**Macaca mulatta Beta-catenin-interacting protein 1 (CLSTN1)**

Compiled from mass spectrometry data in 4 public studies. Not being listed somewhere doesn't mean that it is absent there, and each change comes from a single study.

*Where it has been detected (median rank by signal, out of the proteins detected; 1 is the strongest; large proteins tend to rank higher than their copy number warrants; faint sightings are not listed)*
- seminal plasma	rank 110 of 1600 (1 study)
- aqueous humor	rank 39 of 170 (1 study)
- supramarginal gyrus	rank 1600 of 6200 (1 study)
- superior temporal gyrus	rank 1800 of 6000 (1 study)
- frontal pole	rank 1900 of 6000 (1 study)
- hippocampus	rank 2200 of 5800 (1 study)
- pituitary gland	rank 2900 of 7200 (1 study)
- hypothalamus	rank 3300 of 6100 (1 study)
- thyroid gland	rank 3400 of 5000 (1 study)

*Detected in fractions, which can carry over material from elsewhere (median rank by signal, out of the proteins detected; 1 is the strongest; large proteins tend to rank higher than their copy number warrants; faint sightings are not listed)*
- amniotic fluid, depleted of abundant proteins	rank 44 of 1300 (1 study)

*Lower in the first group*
- albumin-depleted amniotic fluid from pregnant rhesus macaques | gestation day 110 vs day 85 | 1.5x (n=7)
- aqueous humor of rhesus macaques with porcine corneal xenografts | rejection ongoing vs surviving non-rejected graft | 2.9x (n=5)
- aqueous humor of rhesus macaques with porcine corneal xenografts | graft rejection vs surviving non-rejected graft | 9.2x (n=5)